**samm50l, sorting and assembly machinery component 50 homolog, like, Danio rerio**

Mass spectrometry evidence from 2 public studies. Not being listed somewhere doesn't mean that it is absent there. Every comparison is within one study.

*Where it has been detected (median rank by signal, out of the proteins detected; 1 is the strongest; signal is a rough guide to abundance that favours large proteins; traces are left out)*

- ventricle | #510 of 5000 (1 study)
- atrium | #630 of 5300 (1 study)
- larva | #2600 of 6000 (1 study)